Proteins in ribosome-enriched pellets from mouse brain (1 to 171 of 342)

Brain tissue from young adult male C57BL/6 mice was homogenized, and ribosomes were collected by ultracentrifugation through a sucrose cushion. Besides ribosomes, such pellets contain cytoskeletal polymers, RNA-binding proteins and other heavy complexes that co-sediment.

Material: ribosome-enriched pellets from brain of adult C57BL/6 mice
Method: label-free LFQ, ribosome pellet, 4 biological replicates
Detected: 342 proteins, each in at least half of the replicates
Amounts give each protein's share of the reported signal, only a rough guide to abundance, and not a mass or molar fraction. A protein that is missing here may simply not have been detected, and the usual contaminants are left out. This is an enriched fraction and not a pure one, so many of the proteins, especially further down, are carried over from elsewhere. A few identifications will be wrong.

Actin, cytoplasmic 2 (Actg1/Actb) [P63260]: 5.1%, usual location: cytoplasm and cytoskeleton; Tubulin beta-2A chain (Tubb2a) [Q7TMM9]: 4.4%, usual location: cytoplasm and cytoskeleton; Heat shock cognate 71 kDa protein (Hspa8) [P63017]: 1.9%, usual location: cytoplasm and melanosome; Fructose-bisphosphate aldolase A (Aldoa) [P05064]: 1.8%, usual location: cytoplasm and myofibril; Neurofilament light polypeptide (Nefl) [P08551]: 1.8%, usual location: cell projection and axon; Alpha-internexin (Ina) [P46660]: 1.7%; Tubulin alpha-1C chain (Tuba1c/Tuba1b) [P68373]: 1.7%, usual location: cytoplasm and cytoskeleton; Creatine kinase B-type (Ckb) [Q04447]: 1.5%, usual location: cytoplasm and cytosol; Tubulin beta-4B chain (Tubb4b) [P68372]: 1.4%, usual location: cytoplasm and cytoskeleton; Small ribosomal subunit protein uS2 (Rpsa) [P14206]: 1.4%, usual location: cell membrane and cytoplasm; Large ribosomal subunit protein eL6 (Rpl6) [P47911]: 1.3%, usual location: cytoplasm and cytosol; Microtubule-associated protein 1A (Map1a) [Q9QYR6]: 1.1%, usual location: cytoplasm and cytoskeleton; Pyruvate kinase PKM (Pkm) [P52480]: 1%, usual location: cytoplasm and nucleus; Small ribosomal subunit protein uS3 (Rps3) [P62908]: 1%, usual location: cytoplasm and nucleus; Clathrin heavy chain 1 (Cltc) [Q68FD5]: 0.99%, usual location: cytoplasmic vesicle membrane and membrane; Large ribosomal subunit protein eL8 (Rpl7a) [P12970]: 0.96%, usual location: cytoplasm; Heterogeneous nuclear ribonucleoprotein U (Hnrnpu) [Q8VEK3]: 0.94%, usual location: nucleus and chromosome; Large ribosomal subunit protein uL4 (Rpl4) [Q9D8E6]: 0.93%, usual location: cytoplasm; Small ribosomal subunit protein eS1 (Rps3a) [P97351]: 0.88%, usual location: cytoplasm and nucleus.
Large ribosomal subunit protein uL30 (Rpl7) [P14148]: 0.83%, usual location: cytoplasm; Glyceraldehyde-3-phosphate dehydrogenase (Gapdh) [P16858]: 0.82%, usual location: cytoplasm and cytosol; Transcriptional activator protein Pur-alpha (Pura) [P42669]: 0.81%, usual location: nucleus; Large ribosomal subunit protein uL3 (Rpl3) [P27659]: 0.8%, usual location: nucleus and nucleolus; Small ribosomal subunit protein uS9 (Rps16) [P14131]: 0.8%, usual location: cytoplasm and nucleus; 14-3-3 protein zeta/delta (Ywhaz) [P63101]: 0.79%, usual location: cytoplasm and melanosome; Microtubule-associated protein 2 (Map2) [P20357]: 0.76%, usual location: cytoplasm and cytoskeleton; Small ribosomal subunit protein uS13 (Rps18) [P62270]: 0.72%, usual location: cytoplasm; Tenascin-R (Tnr) [Q8BYI9]: 0.7%, usual location: secreted and extracellular space; Large ribosomal subunit protein P2 (Rplp2) [P99027]: 0.7%; Dihydropyrimidinase-related protein 2 (Dpysl2) [O08553]: 0.69%, usual location: cytoplasm and cytosol; Large ribosomal subunit protein eL18 (Rpl18) [P35980]: 0.68%, usual location: cytoplasm and cytosol; Alpha-enolase (Eno1) [P17182]: 0.68%, usual location: cytoplasm and cell membrane; Small ribosomal subunit protein eS8 (Rps8) [P62242]: 0.66%, usual location: cytoplasm and membrane; Large ribosomal subunit protein uL10 (Rplp0) [P14869]: 0.66%, usual location: nucleus and cytoplasm; Histone H4 (H4c1) [P62806]: 0.65%, usual location: nucleus and chromosome; Heterogeneous nuclear ribonucleoproteins A2/B1 (Hnrnpa2b1) [O88569]: 0.65%, usual location: nucleus and nucleoplasm; Small ribosomal subunit protein uS5 (Rps2) [P25444]: 0.65%, usual location: cytoplasm and nucleus; Nucleolin (Ncl) [P09405]: 0.65%, usual location: nucleus and nucleolus.
Matrin-3 (Matr3) [Q8K310]: 0.65%, usual location: nucleus; Heat shock protein HSP 90-beta (Hsp90ab1) [P11499]: 0.63%, usual location: cytoplasm and melanosome; Histone H2A type 2-C (H2ac20/Hist2h2aa1/H2ac21) [Q64523]: 0.63%, usual location: nucleus and chromosome; Large ribosomal subunit protein eL13 (Rpl13) [P47963]: 0.63%, usual location: cytoplasm; Cytoplasmic dynein 1 heavy chain 1 (Dync1h1) [Q9JHU4]: 0.61%, usual location: cytoplasm and cytoskeleton; Heterogeneous nuclear ribonucleoprotein L (Hnrnpl) [Q8R081]: 0.61%, usual location: nucleus and nucleoplasm; Dynamin-1 (Dnm1) [P39053]: 0.6%, usual location: cell membrane and membrane; Small ribosomal subunit protein eS4 (Rps4x) [P62702]: 0.59%, usual location: cytoplasm and nucleus; Small ribosomal subunit protein uS4 (Rps9) [Q6ZWN5]: 0.59%, usual location: cytoplasm and nucleus; Small ribosomal subunit protein uS7 (Rps5) [P97461]: 0.58%, usual location: cytoplasm and nucleus; ATP-dependent RNA helicase A (Dhx9) [O70133]: 0.58%, usual location: nucleus and nucleoplasm; Large ribosomal subunit protein eL22 (Rpl22) [P67984]: 0.57%, usual location: cytoplasm; RNA-binding motif protein, X chromosome (Rbmx) [Q9WV02]: 0.57%, usual location: nucleus; Ubiquitin-ribosomal protein eS31 fusion protein (Rps27a/Uba52/Ubb/…) [P62983]: 0.57%, usual location: cytoplasm and nucleus; Calcium/calmodulin-dependent protein kinase type II subunit beta (Camk2b/Camk2g) [P28652]: 0.56%, usual location: cytoplasm and cytoskeleton; Caprin-1 (Caprin1) [Q60865]: 0.56%, usual location: cytoplasm and cytoplasmic ribonucleoprotein granule; Microtubule-associated protein 1B (Map1b) [P14873]: 0.55%, usual location: cytoplasm and cytoskeleton; Spectrin alpha chain, non-erythrocytic 1 (Sptan1) [P16546]: 0.55%, usual location: cytoplasm and cytoskeleton; Tubulin beta-5 chain (Tubb5) [P99024]: 0.55%, usual location: cytoplasm and cytoskeleton.
Large ribosomal subunit protein eL29 (Rpl29) [P47915]: 0.55%, usual location: cytoplasm; Heterogeneous nuclear ribonucleoprotein K (Hnrnpk) [P61979]: 0.55%, usual location: cytoplasm and nucleus; Elongation factor 1-alpha 1 (Eef1a1) [P10126]: 0.54%, usual location: cytoplasm and nucleus; Tubulin beta-4A chain (Tubb4a) [Q9D6F9]: 0.54%, usual location: cytoplasm and cytoskeleton; Neurofilament medium polypeptide (Nefm) [P08553]: 0.54%, usual location: cytoplasm and cytoskeleton; Tubulin alpha-4A chain (Tuba4a) [P68368]: 0.52%, usual location: cytoplasm and cytoskeleton; Small ribosomal subunit protein eS6 (Rps6) [P62754]: 0.52%, usual location: cytoplasm and nucleus; Fructose-bisphosphate aldolase C (Aldoc) [P05063]: 0.5%; Large ribosomal subunit protein eL28 (Rpl28) [P41105]: 0.5%, usual location: cytoplasm; Large ribosomal subunit protein uL23 (Rpl23a) [P62751]: 0.48%, usual location: cytoplasm and nucleus; Small ribosomal subunit protein RACK1 (Rack1) [P68040]: 0.47%, usual location: cell membrane and cytoplasm; Large ribosomal subunit protein uL18 (Rpl5) [P47962]: 0.45%, usual location: cytoplasm and nucleus; Small ribosomal subunit protein eS19 (Rps19) [Q9CZX8]: 0.44%, usual location: cytoplasm and nucleus; Large ribosomal subunit protein uL1 (Rpl10a) [P53026]: 0.44%, usual location: cytoplasm; Small ribosomal subunit protein uS11 (Rps14) [P62264]: 0.44%, usual location: cytoplasm and nucleus; Large ribosomal subunit protein eL14 (Rpl14) [Q9CR57]: 0.43%, usual location: cytoplasm; Interleukin enhancer-binding factor 2 (Ilf2) [Q9CXY6]: 0.43%, usual location: nucleus and nucleolus; Large ribosomal subunit protein uL5 (Rpl11) [Q9CXW4]: 0.43%, usual location: nucleus and nucleolus; Small ribosomal subunit protein eS17 (Rps17) [P63276]: 0.42%, usual location: cytoplasm and nucleus.
Small ribosomal subunit protein uS15 (Rps13) [P62301]: 0.42%, usual location: cytoplasm and nucleus; Large ribosomal subunit protein eL21 (Rpl21) [O09167]: 0.41%, usual location: cytoplasm and cytosol; Large ribosomal subunit protein uL11 (Rpl12) [P35979]: 0.41%, usual location: cytoplasm; Large ribosomal subunit protein uL29 (Rpl35) [Q6ZWV7]: 0.41%, usual location: cytoplasm; Calcium/calmodulin-dependent protein kinase type II subunit alpha (Camk2a) [P11798]: 0.39%, usual location: cytoplasm and synapse; Heterogeneous nuclear ribonucleoprotein A3 (Hnrnpa3) [Q8BG05]: 0.38%, usual location: nucleus; Polyadenylate-binding protein 1 (Pabpc1) [P29341]: 0.37%, usual location: cytoplasm and stress granule; Ubiquitin-like modifier-activating enzyme 1 (Uba1) [Q02053]: 0.37%, usual location: cytoplasm and mitochondrion; Large ribosomal subunit protein eL19 (Rpl19) [P84099]: 0.37%, usual location: cytoplasm; Tubulin beta-3 chain (Tubb3) [Q9ERD7]: 0.37%, usual location: cytoplasm and cytoskeleton; Small ribosomal subunit protein eS7 (Rps7) [P62082]: 0.36%, usual location: cytoplasm and cytoskeleton; Large ribosomal subunit protein eL15 (Rpl15) [Q9CZM2]: 0.36%, usual location: cytoplasm; Calmodulin (Calm1) [Q3UKW2]: 0.35%; Glutamine synthetase (Glul) [P15105]: 0.34%, usual location: cytoplasm and cytosol; Myelin expression factor 2 (Myef2) [Q8C854]: 0.34%, usual location: nucleus; Triosephosphate isomerase (Tpi1) [P17751]: 0.34%, usual location: cytoplasm; Ras GTPase-activating protein-binding protein 2 (G3bp2) [P97379]: 0.34%, usual location: cytoplasm and stress granule; Large ribosomal subunit protein uL2 (Rpl8) [P62918]: 0.33%, usual location: cytoplasm; Aspartate aminotransferase, cytoplasmic (Got1) [P05201]: 0.33%, usual location: cytoplasm.
Glucose-6-phosphate isomerase (Gpi) [P06745]: 0.33%, usual location: cytoplasm and secreted; Large ribosomal subunit protein uL14 (Rpl23) [P62830]: 0.32%, usual location: cytoplasm; Large ribosomal subunit protein eL34 (Rpl34) [Q9D1R9]: 0.32%, usual location: cytoplasm and cytosol; Heterogeneous nuclear ribonucleoprotein A1 (Hnrnpa1) [P49312]: 0.31%, usual location: nucleus and cytoplasm; Microtubule-associated protein 6 (Map6) [Q7TSJ2]: 0.31%, usual location: cytoplasm and cytoskeleton; Transitional endoplasmic reticulum ATPase (Vcp) [Q01853]: 0.31%, usual location: cytoplasm and cytosol; Small ribosomal subunit protein uS17 (Rps11) [P62281]: 0.31%, usual location: cytoplasm and nucleus; Heterogeneous nuclear ribonucleoproteins C1/C2 (Hnrnpc) [Q9Z204]: 0.31%, usual location: nucleus; Large ribosomal subunit protein eL31 (Rpl31) [P62900]: 0.3%, usual location: cytoplasm; Albumin (Alb) [P07724]: 0.3%, usual location: secreted; ELAV-like protein 2 (Elavl2) [Q60899]: 0.29%; Large ribosomal subunit protein uL13 (Rpl13a) [P19253]: 0.29%, usual location: cytoplasm; Peptidyl-prolyl cis-trans isomerase A (Ppia) [P17742]: 0.28%, usual location: cytoplasm and secreted; Small ribosomal subunit protein eS21 (Rps21) [Q9CQR2]: 0.28%, usual location: cytoplasm and cytosol; Small ribosomal subunit protein uS8 (Rps15a) [P62245]: 0.27%, usual location: cytoplasm and nucleus; Large ribosomal subunit protein eL30 (Rpl30) [P62889]: 0.27%, usual location: cytoplasm; Large ribosomal subunit protein eL24 (Rpl24) [Q8BP67]: 0.27%, usual location: cytoplasm; Vesicle-fusing ATPase (Nsf) [P46460]: 0.26%, usual location: cytoplasm; Large ribosomal subunit protein uL22 (Rpl17) [Q9CPR4]: 0.25%, usual location: cytoplasm.
Poly(rC)-binding protein 2 (Pcbp2) [Q61990]: 0.25%, usual location: nucleus and cytoplasm; Small ribosomal subunit protein uS12 (Rps23) [P62267]: 0.25%, usual location: cytoplasm and cytosol; Small ribosomal subunit protein eS25 (Rps25) [P62852]: 0.24%, usual location: cytoplasm; Large ribosomal subunit protein eL38 (Rpl38) [Q9JJI8]: 0.24%, usual location: cytoplasm; Neurofilament heavy polypeptide (Nefh) [P19246]: 0.24%, usual location: cytoplasm and cytoskeleton; Protein phosphatase 3 catalytic subunit alpha (Ppp3ca) [P63328]: 0.23%, usual location: cytoplasm and cell membrane; ELAV-like protein 1 (Elavl1) [P70372]: 0.23%, usual location: cytoplasm and nucleus; V-type proton ATPase subunit B, brain isoform (Atp6v1b2) [P62814]: 0.23%, usual location: apical cell membrane and melanosome; Small ribosomal subunit protein eS24 (Rps24) [P62849]: 0.23%, usual location: cytoplasm and nucleus; Large ribosomal subunit protein eL27 (Rpl27) [P61358]: 0.23%, usual location: cytoplasm and cytosol; Small ribosomal subunit protein eS28 (Rps28) [P62858]: 0.22%, usual location: cytoplasm and cytosol; Heterogeneous nuclear ribonucleoprotein R (Hnrnpr) [Q8VHM5]: 0.22%; Histone H2B type 1-P (Hist1h2bp/H2bc12/H2bc4/…) [Q8CGP2]: 0.22%, usual location: nucleus and chromosome; Probable ATP-dependent RNA helicase DDX5 (Ddx5) [Q61656]: 0.21%, usual location: nucleus and nucleolus; Brevican core protein (Bcan) [Q61361]: 0.21%, usual location: secreted and extracellular space; Nucleophosmin (Npm1) [Q61937]: 0.21%, usual location: nucleus and nucleolus; Gamma-enolase (Eno2) [P17183]: 0.21%, usual location: cytoplasm and cell membrane; Heterogeneous nuclear ribonucleoprotein D0 (Hnrnpd) [Q60668]: 0.21%, usual location: nucleus and cytoplasm; Heterogeneous nuclear ribonucleoprotein M (Hnrnpm) [Q9D0E1]: 0.21%, usual location: nucleus.
Synapsin-1 (Syn1) [O88935]: 0.2%, usual location: synapse and Golgi; Small ribosomal subunit protein uS19 (Rps15) [P62843]: 0.2%, usual location: cytoplasm; Creatine kinase U-type, mitochondrial (Ckmt1) [P30275]: 0.2%, usual location: mitochondrion; SERPINE1 mRNA-binding protein 1 (Serbp1) [Q9CY58]: 0.2%, usual location: cytoplasm and nucleus; Spectrin beta chain, non-erythrocytic 1 (Sptbn1) [Q62261]: 0.19%, usual location: cytoplasm and cytoskeleton; Heterogeneous nuclear ribonucleoprotein A0 (Hnrnpa0) [Q9CX86]: 0.18%, usual location: nucleus; V-type proton ATPase catalytic subunit A (Atp6v1a) [P50516]: 0.18%, usual location: cytoplasm and cytosol; Regulator of nonsense transcripts 1 (Upf1) [Q9EPU0]: 0.18%, usual location: cytoplasm and p-body; Heterogeneous nuclear ribonucleoprotein H (Hnrnph1) [O35737]: 0.18%, usual location: nucleus and nucleoplasm; TAR DNA-binding protein 43 (Tardbp) [Q921F2]: 0.17%, usual location: nucleus and cytoplasm; Sodium/potassium-transporting ATPase subunit alpha-1 (Atp1a1) [Q8VDN2]: 0.17%, usual location: cell membrane and basolateral cell membrane; Ubiquitin-associated protein 2-like (Ubap2l) [Q80X50]: 0.17%, usual location: nucleus and chromosome; Large ribosomal subunit protein uL6 (Rpl9) [P51410]: 0.16%, usual location: cytoplasm; Histone H1.4 (H1-4) [P43274]: 0.16%, usual location: nucleus and chromosome; 14-3-3 protein epsilon (Ywhae) [P62259]: 0.16%, usual location: nucleus and cytoplasm; Large ribosomal subunit protein eL33 (Rpl35a) [O55142]: 0.15%, usual location: cytoplasm; Eukaryotic translation initiation factor 3 subunit C (Eif3c) [Q8R1B4]: 0.15%, usual location: cytoplasm; Receptor-type tyrosine-protein phosphatase zeta (Ptprz1) [B9EKR1]: 0.15%, usual location: cell membrane and secreted; Transcriptional regulator protein Pur-beta (Purb) [O35295]: 0.15%, usual location: nucleus.
Proliferation-associated protein 2G4 (Pa2g4) [P50580]: 0.15%, usual location: cytoplasm and nucleus; KH domain-containing, RNA-binding, signal transduction-associated protein 1 (Khdrbs1) [Q60749]: 0.14%, usual location: nucleus and cytoplasm; Drebrin (Dbn1) [Q9QXS6]: 0.14%, usual location: cytoplasm and cell projection; Histone H1.2 (H1-2) [P15864]: 0.14%, usual location: nucleus and chromosome; Adenylyl cyclase-associated protein 1 (Cap1) [P40124]: 0.14%, usual location: cell membrane; ELAV-like protein 4 (Elavl4) [Q61701]: 0.14%, usual location: cytoplasm and perikaryon; Small ribosomal subunit protein eS10 (Rps10) [P63325]: 0.14%, usual location: cytoplasm and nucleus; Polypyrimidine tract-binding protein 2 (Ptbp2) [Q91Z31]: 0.14%, usual location: nucleus; Heterogeneous nuclear ribonucleoprotein Q (Syncrip) [Q7TMK9]: 0.14%, usual location: nucleus and nucleoplasm; Small ribosomal subunit protein eS12 (Rps12) [P63323]: 0.14%, usual location: nucleus and nucleolus; Endoplasmic reticulum chaperone BiP (Hspa5) [P20029]: 0.13%, usual location: endoplasmic reticulum and melanosome; L-lactate dehydrogenase B chain (Ldhb) [P16125]: 0.13%, usual location: cytoplasm and mitochondrion; Glial fibrillary acidic protein (Gfap) [P03995]: 0.13%, usual location: cytoplasm; Aconitate hydratase, mitochondrial (Aco2) [Q99KI0]: 0.13%, usual location: mitochondrion; Constitutive coactivator of PPAR-gamma-like protein 1 (FAM120A) [Q6A0A9]: 0.13%, usual location: cytoplasm and cell membrane; Dynein light chain roadblock-type 1 (Dynlrb1) [P62627]: 0.13%, usual location: cytoplasm and cytoskeleton; Unconventional myosin-Va (Myo5a) [Q99104]: 0.12%; Large ribosomal subunit protein eL43 (Rpl37a) [P61514]: 0.12%, usual location: cytoplasm; T-complex protein 1 subunit theta (Cct8) [P42932]: 0.12%, usual location: cytoplasm and cytoskeleton.

Actin, tubulins and neuronal cytoskeletal proteins such as neurofilament light chain, alpha-internexin, MAP1A and MAP2 rank alongside ribosomal proteins, so the pellet carries substantial polymerized cytoskeleton. RNA-binding proteins such as Pur-alpha, several hnRNPs, matrin-3 and FXR1 are consistent with messenger ribonucleoprotein particles sedimenting with ribosomes. The four replicates come from two mice.